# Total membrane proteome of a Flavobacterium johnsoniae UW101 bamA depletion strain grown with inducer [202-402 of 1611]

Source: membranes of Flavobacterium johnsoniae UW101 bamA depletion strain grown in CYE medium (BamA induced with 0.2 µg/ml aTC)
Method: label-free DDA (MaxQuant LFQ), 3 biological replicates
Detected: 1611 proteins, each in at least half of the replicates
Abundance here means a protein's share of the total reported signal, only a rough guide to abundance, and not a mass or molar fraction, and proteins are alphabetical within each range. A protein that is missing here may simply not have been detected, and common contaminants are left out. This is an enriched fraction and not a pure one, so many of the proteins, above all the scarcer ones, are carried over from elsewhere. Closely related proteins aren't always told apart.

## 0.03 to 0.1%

| symbol | name |
| --- | --- |
| accA | Acetyl-coenzyme A carboxylase carboxyl transferase subunit alpha |
| asnC | Asparagine--tRNA ligase |
| atpC | H+-transporting two-sector ATPase, delta/epsilon subunit |
| bipA | Large ribosomal subunit assembly factor BipA |
| carB | Carbamoyl-phosphate synthase, large subunit |
| clpB | Chaperone protein ClpB |
| def | Peptide deformylase |
| dnaA | Chromosomal replication initiator protein DnaA |
| era | GTPase Era |
| ettA | Energy-dependent translational throttle protein EttA |
| Fjoh_0022 | Alanine dehydrogenase |
| Fjoh_0023 | Type I phosphodiesterase/nucleotide pyrophosphatase |
| Fjoh_0041 | Replicative DNA helicase |
| Fjoh_0083 | Periplasmic binding protein |
| Fjoh_0110 | DUF4199 domain-containing protein |
| Fjoh_0112 | Phosphoglucomutase/phosphomannomutase alpha/beta/alpha domain I |
| Fjoh_0115 | ABC transporter related |
| Fjoh_0125 | Outer membrane protein beta-barrel domain-containing protein |
| Fjoh_0127 | Outer membrane protein beta-barrel domain-containing protein |
| Fjoh_0132 | DUF4290 domain-containing protein |
| Fjoh_0202 | Cobyrinic acid a,c-diamide synthase |
| Fjoh_0206 | Signal peptidase I |
| Fjoh_0234 | C4-type zinc ribbon domain-containing protein |
| Fjoh_0246 | Peptidoglycan-binding LysM |
| Fjoh_0248 | Hypothetical lipoprotein |
| Fjoh_0252 | TonB-dependent receptor, plug |
| Fjoh_0275 | DUF306 domain-containing protein |
| Fjoh_0285 | ABC transporter related |
| Fjoh_0328 | Polysaccharide biosynthesis protein CapD |
| Fjoh_0350 | HAD-superfamily hydrolase, subfamily IA, variant 3 |
| Fjoh_0352 | Lipopolysaccharide biosynthesis protein |
| Fjoh_0355 | Mannose-1-phosphate guanylyltransferase (GDP) |
| Fjoh_0356 | UDP-glucose/GDP-mannose dehydrogenase |
| Fjoh_0358 | UDP-glucose 6-dehydrogenase |
| Fjoh_0454 | Peptidase family M28 |
| Fjoh_0488 | TPR repeat-containing protein |
| Fjoh_0489 | ABC-type phosphate transport system periplasmic component-like protein |
| Fjoh_0504 | Uncharacterized protein |
| Fjoh_0521 | Ribonucleoside-diphosphate reductase |
| Fjoh_0532 | Co-chaperone DjlA N-terminal domain-containing protein |
| Fjoh_0581 | Exporter of the RND superfamily-like protein |
| Fjoh_0645 | Biotin carboxyl carrier protein of acetyl-CoA carboxylase |
| Fjoh_0648 | DUF177 domain-containing protein |
| Fjoh_0649 | 4-hydroxythreonine-4-phosphate dehydrogenase |
| Fjoh_0688 | Peptidase subfamily M24B |
| Fjoh_0690 | Ferritin |
| Fjoh_0716 | VWFA domain-containing protein |
| Fjoh_0718 | Protein BatD |
| Fjoh_0719 | BatA-like protein |
| Fjoh_0833 | L-ornithine N(alpha)-acyltransferase |
| Fjoh_0889 | peptidoglycan glycosyltransferase |
| Fjoh_0978 | Type IX secretion system membrane protein PorP/SprF |
| Fjoh_1000 | Outer membrane chaperone Skp (OmpH) |
| Fjoh_1010 | Gas vesicle protein |
| Fjoh_1037 | UDP-glucuronate decarboxylase |
| Fjoh_1131 | PfkB domain carbohydrate kinase |
| Fjoh_1141 | Pyruvate kinase |
| Fjoh_1152 | Aminopeptidase |
| Fjoh_1216 | Aspartate kinase |
| Fjoh_1268 | Acriflavin resistance protein |
| Fjoh_1290 | glutaryl-CoA dehydrogenase (ETF) |
| Fjoh_1327 | Iron-sulfur cluster carrier protein |
| Fjoh_1370 | YokE-like PH domain-containing protein |
| Fjoh_1384 | Ribosomal large subunit pseudouridine synthase B |
| Fjoh_1405 | SusC-like TonB-dependent receptor |
| Fjoh_1410 | PKD domain containing protein |
| Fjoh_1412 | Long-chain fatty acid transport protein |
| Fjoh_1420 | Amino acid/peptide transporter |
| Fjoh_1427 | Lipid-A-disaccharide synthase |
| Fjoh_1453 | Uncharacterized membrane-associated proteinn |
| Fjoh_1463 | Fructose-bisphosphate aldolase |
| Fjoh_1474 | Electron transfer flavoprotein beta-subunit |
| Fjoh_1532 | Ribonuclease, Rne/Rng family |
| Fjoh_1551 | Aminopeptidase N |
| Fjoh_1555 | Type IX secretion system protein PorV domain-containing protein |
| Fjoh_1561 | RagB/SusD domain protein |
| Fjoh_1662 | Uncharacterized protein |
| Fjoh_1663 | Electron transport protein SCO1/SenC |
| Fjoh_1690 | Surface antigen (D15) |
| Fjoh_1698 | Hypothetical lipoprotein |
| Fjoh_1718 | Signal peptide peptidase A, SppA, 67K type |
| Fjoh_1731 | DUF983 domain-containing protein |
| Fjoh_1747 | Aminotransferase |
| Fjoh_1761 | Methyltransferase type 11 |
| Fjoh_1773 | Aminopeptidase N-like protein |
| Fjoh_1774 | Sec-independent translocation protein mttA/Hcf106 |
| Fjoh_1776 | O-methyltransferase, family 3 |
| Fjoh_1780 | Lipid/polyisoprenoid-binding YceI-like domain-containing protein |
| Fjoh_1868 | Exopolyphosphatase-like protein |
| Fjoh_1874 | Hypothetical lipoprotein |
| Fjoh_1907 | Hypothetical lipoprotein |
| Fjoh_1926 | Porin |
| Fjoh_1951 | Aconitase |
| Fjoh_2049 | MscS Mechanosensitive ion channel |
| Fjoh_2112 | Cell divisionFtsK/SpoIIIE |
| Fjoh_2139 | Cytochrome c biogenesis protein, transmembrane region |
| Fjoh_2181 | Isocitrate dehydrogenase |
| Fjoh_2192 | Hypothetical lipoprotein |
| Fjoh_2229 | ATPase associated with various cellular activities, AAA_3 |
| Fjoh_2248 | TonB-dependent receptor |
| Fjoh_2251 | asparagine synthase (glutamine-hydrolyzing) |
| Fjoh_2280 | TonB-dependent siderophore receptor |
| Fjoh_2327 | Hypothetical lipoprotein |
| Fjoh_2345 | Glutamine synthetase, catalytic region |
| Fjoh_2394 | Phospholipid/glycerol acyltransferase |
| Fjoh_2409 | Ferredoxin-dependent glutamate synthase |
| Fjoh_2416 | Electron transport protein SCO1/SenC |
| Fjoh_2461 | D-isomer specific 2-hydroxyacid dehydrogenase, NAD-binding |
| Fjoh_2473 | DNA topoisomerase (ATP-hydrolyzing) |
| Fjoh_2500 | RNA methyltransferase, TrmA family |
| Fjoh_2514 | Nucleotide-diphospho-sugar transferase |
| Fjoh_2518 | Kdo domain containing protein |
| Fjoh_2520 | Glycosyltransferase family 9 |
| Fjoh_2525 | PAS/PAC sensor protein |
| Fjoh_2533 | Uncharacterized protein |
| Fjoh_2582 | SSU ribosomal protein S6P modification protein |
| Fjoh_2589 | Shikimate dehydrogenase substrate binding, N-terminal domain protein |
| Fjoh_2595 | Superoxide dismutase |
| Fjoh_2614 | Uncharacterized protein |
| Fjoh_2725 | PhoH-like protein |
| Fjoh_2731 | Heavy metal efflux pump, CzcA family |
| Fjoh_2732 | Efflux transporter, RND family, MFP subunit |
| Fjoh_2747 | Hypothetical lipoprotein, peptidase family M48, Ste24p |
| Fjoh_2815 | ABC transporter related |
| Fjoh_2913 | DNA mismatch repair protein MutS domain protein |
| Fjoh_2939 | Efflux transporter, RND family, MFP subunit |
| Fjoh_2951 | Cytochrome c assembly protein |
| Fjoh_2960 | LVIVD repeat protein |
| Fjoh_3059 | AAA ATPase, central domain protein |
| Fjoh_3108 | T9SS type A sorting domain-containing protein |
| Fjoh_3180 | Hypothetical lipoprotein |
| Fjoh_3308 | DoxX family protein |
| Fjoh_3386 | tyrosine--tRNA ligase |
| Fjoh_3417 | Hypothetical lipoprotein |
| Fjoh_3437 | Aminopeptidase N-like protein peptidase family M1 |
| Fjoh_3461 | histidine kinase |
| Fjoh_3468 | RNA polymerase Rpb6 |
| Fjoh_3499 | DoxX family protein |
| Fjoh_3503 | Alkyl hydroperoxide reductase/ Thiol specific antioxidant/ Mal allergen |
| Fjoh_3906 | Hydrogenase (NiFe) small subunit HydA |
| Fjoh_3911 | Peptidyl-prolyl cis-trans isomerase |
| Fjoh_4559 | SusC-like TonB-dependent receptor |
| Fjoh_4568 | Short-chain dehydrogenase/reductase SDR |
| Fjoh_4569 | Glutamine cyclotransferase |
| Fjoh_4571 | Chromosome partitioning protein ParA |
| Fjoh_4575 | Sodium:dicarboxylate symporter |
| Fjoh_4579 | Hypothetical lipoprotein |
| Fjoh_4582 | Cysteine-rich domain-containing protein |
| Fjoh_4753 | 3-hydroxyacyl-CoA dehydrogenase, NAD-binding |
| Fjoh_4766 | Ferritin, Dps family protein |
| Fjoh_4774 | Transcriptional regulator |
| Fjoh_4781 | Fmu (Sun) domain protein |
| Fjoh_4785 | TonB-dependent receptor |
| Fjoh_4808 | beta-N-acetylhexosaminidase |
| Fjoh_4811 | D-lactate dehydrogenase (Cytochrome) |
| Fjoh_4985 | HPt domain-containing protein |
| Fjoh_5007 | Cytochrome-c peroxidase |
| Fjoh_5023 | Sulfatase |
| Fjoh_5037 | Short-chain dehydrogenase/reductase SDR |
| Fjoh_5055 | Hypothetical lipoprotein |
| ftsX | Cell division protein FtsX |
| ftsY | Signal recognition particle receptor FtsY |
| ftsZ | Cell division protein FtsZ |
| gcvP | Glycine dehydrogenase (decarboxylating) |
| gldB | GldB |
| gldG | GldG |
| gldH | Gliding motility lipoprotein GldH |
| gldL | GldL |
| gldN | GldN |
| gyrB | DNA gyrase subunit B |
| icmF | Fused isobutyryl-CoA mutase |
| kdpA | Potassium-transporting ATPase potassium-binding subunit |
| kdpB | Potassium-transporting ATPase ATP-binding subunit |
| kup | Probable potassium transport system protein Kup |
| lon | Lon protease |
| mraY | Phospho-N-acetylmuramoyl-pentapeptide-transferase |
| nuoC | NADH-quinone oxidoreductase subunit C |
| nuoL | NADH dehydrogenase subunit L |
| pdhA | Pyruvate dehydrogenase E1 component subunit alpha |
| pepT | Peptidase T |
| pheS | Phenylalanine--tRNA ligase alpha subunit |
| pnp | Polyribonucleotide nucleotidyltransferase |
| polA | DNA polymerase I |
| ppk | Polyphosphate kinase |
| pyrD | Dihydroorotate dehydrogenase (quinone) |
| rbfA | Ribosome-binding factor A |
| rho | Transcription termination factor Rho |
| rplM | Large ribosomal subunit protein uL13 |
| rplV | Large ribosomal subunit protein uL22 |
| rpmC | Large ribosomal subunit protein uL29 |
| rpmG | Large ribosomal subunit protein bL33 |
| rpsJ | Small ribosomal subunit protein uS10 |
| rpsL | Small ribosomal subunit protein uS12 |
| rpsQ | Small ribosomal subunit protein uS17 |
| secE | Protein translocase subunit SecE |
| sprB | SprB |
| sprD | SprD |
| tal | Probable transaldolase |
| topA | DNA topoisomerase 1 |
| tpiA | Triosephosphate isomerase |
| wzc | non-specific protein-tyrosine kinase |